# Cep128, Centrosomal protein of 128 kDa, Mus musculus

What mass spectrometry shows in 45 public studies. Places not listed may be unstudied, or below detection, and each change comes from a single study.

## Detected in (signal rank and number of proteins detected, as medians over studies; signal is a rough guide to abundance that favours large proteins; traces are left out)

- femur: rank 510 of 6200 (1 study)
- forearm bone: rank 520 of 6400 (1 study)
- pelvis: rank 530 of 6100 (1 study)
- J774A.1 cells (Mus musculus with Mycobacterium smegmatis): rank 290 of 430 (1 study)
- forebrain: rank 1500 of 7600 (1 study)
- alveolar type 2 cells: rank 1700 of 3700 (1 study)
- cortical GFP-negative cells: rank 2200 of 4700 (1 study)
- Th17 cells: rank 2800 of 6000 (1 study)
- bone marrow neutrophils: rank 2300 of 4100 (2 studies, 2100 to 2500)
- mast cells: rank 3000 of 6600 (1 study)
- bone marrow inflammatory monocytes: rank 3100 of 6700 (1 study)
- lung neutrophils: rank 2700 of 4200 (1 study)
- astrocytes: rank 3500 of 6800 (2 studies, 2900 to 4000)
- CD4+ T cells: rank 3600 of 7200 (2 studies, 3500 to 3700)
- blood myeloid cells: rank 3300 of 6000 (1 study)
- brain: rank 3900 of 8000 (2 studies, 3800 to 3900)
- E0771 cells: rank 3700 of 6000 (1 study)
- colon: rank 4600 of 8800 (1 study)
- lung: rank 3900 of 6300 (3 studies, 670 to 4000)
- T cells: rank 4100 of 6500 (2 studies, 3900 to 4200)
- blood progenitor cells: rank 4800 of 8300 (1 study)
- B16-F10 cells: rank 5000 of 7400 (1 study)
- kidney glomerulus: rank 5500 of 8800 (1 study)
- bone marrow-derived macrophages: rank 5300 of 7800 (1 study)

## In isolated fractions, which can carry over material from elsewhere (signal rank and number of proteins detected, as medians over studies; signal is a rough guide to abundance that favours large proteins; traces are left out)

- striatum, synaptosomes: rank 1300 of 7800 (1 study)
- pluripotent stem cells, chromatin: rank 1300 of 5600 (1 study)

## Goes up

- anti-CD40 (40 h) vs naive, in B cells purified from lymph nodes of adult C57BL/6 mice: 2.4× (n=3)
- methyl beta-cyclodextrin (6 h) vs vehicle, in membrane fraction of bone marrow cells from INR leukemic mice cultured ex vivo: 1.9× (n=3)
- day 4 neutrophils vs day 0 progenitors, control cells, in neutrophils differentiated from mouse Hoxb8 cells for 4 days vs mouse Hoxb8 cell-derived progenitors, before differentiation: quantified only in d4 control (n=3)
- Slc6a6 (TauT) knockout vs wild type, in Lin-negative leukemia stem cells sorted from spleens of leukemic mice: 1.5× (n=5)

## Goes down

- LPS and IL-4 (24 h) vs naive, in CD19+ B cells sorted from lymph nodes of adult C57BL/6 mice: quantified only in naive (n=3)
- anti-CD40 + IL-4 (40 h) vs naive, in B cells purified from lymph nodes of adult C57BL/6 mice: 2× (n=3)
- anti-IgM (40 h) vs naive, in B cells purified from lymph nodes of adult C57BL/6 mice: quantified only in naive (n=3)
- anti-IgM + IL-4 (40 h) vs naive, in B cells purified from lymph nodes of adult C57BL/6 mice: 4.1× (n=3)
- CD3/CD28 activation for 24 h vs non-stimulated, empty vector, in primary CD4+ T cells from mice transduced with an empty vector: 2.2× (n=4)
- CD3/CD28 activation for 48 h vs non-stimulated, empty vector, in primary CD4+ T cells from mice transduced with an empty vector: 2.4× (n=4)
- CD3/CD28 stimulation for 48 h vs not stimulated, Foxk1 knockout, in CD8+ T cells from wild-type mice: 2.6× (n=4)
- C. rodentium-attached vs non-attached cells, wild-type infection at 6 dpi, in EpCAM+ colonic epithelial cells sorted from distal colon of C57BL/6 mice: 1.3× (n=3)
- Ndufs4 knockout vs non-targeting control, in allograft tumors of mouse melanoma cells grown in C57BL/6 mice: 1.9× (n=4)
- 24 h 2D culture of primary hepatocytes vs whole liver, in primary hepatocytes isolated from liver of adult male C57BL/6NTac mice and 2D-cultured vs liver of adult male C57BL/6NTac mice: quantified only in Liver (n=8)

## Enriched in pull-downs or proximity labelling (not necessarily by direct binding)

- Homer1 intrabody-TurboID vs control TurboID, in biotinylated proteins captured from hippocampal CA1 pyramidal neurons of mice: quantified only in Homer1-TurboID (n=4)

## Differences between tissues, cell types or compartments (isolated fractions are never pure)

- GFP-positive interneurons vs GFP-negative cells, both from sham mice, in Mus musculus: 6.6× higher (n=6)

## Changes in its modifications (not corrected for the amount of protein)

- S1002 phosphorylation (Q8BI22): 72 h of epiblast-like cell induction vs untreated, in mouse embryonic stem cells (E14TG2a) differentiated towards epiblast-like cells: 2.6× lower (n=4)
- S1007 phosphorylation (Q8BI22): 72 h of epiblast-like cell induction vs untreated, in mouse embryonic stem cells (E14TG2a) differentiated towards epiblast-like cells: 2.6× lower (n=4)
- S129 phosphorylation (Q8BI22): HBSS starvation (1 h) vs fed DMEM, in ULK1-re-expressing cells, in ULK1/ULK2 double knockout mouse embryonic fibroblasts: 1.5× lower (n=5)
- S8 phosphorylation (Q8BI22): HBSS starvation (1 h) vs fed DMEM, in ULK1-re-expressing cells, in ULK1/ULK2 double knockout mouse embryonic fibroblasts: 1.5× higher (n=5)
- S989 phosphorylation (Q8BI22): TrkC D240A;D242A knock-in vs wild type, in hippocampus of 4-week-old mice: 1.4× lower (n=4)